PF3D7_1245500 (Uncharacterized protein), Plasmodium falciparum

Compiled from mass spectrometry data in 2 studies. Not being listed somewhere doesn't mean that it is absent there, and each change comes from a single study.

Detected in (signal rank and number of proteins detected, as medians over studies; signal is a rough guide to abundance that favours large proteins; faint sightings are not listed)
asexual blood stage (Plasmodium falciparum with Homo sapiens) — no. 2100 of 5900 (1 study)
gametocytes — no. 2400 of 4300 (1 study)
cultured cells — no. 2500 of 4100 (1 study)

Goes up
Plasmodium falciparum parasites in cultured human red blood cells, whole cell lysate; GID2 knockout vs wild type: 1.6x (n=5)
Plasmodium falciparum IGP2 gametocytes in cultured human red blood cells; DPL deletion vs wild type, day 12: 1.5x (n=4)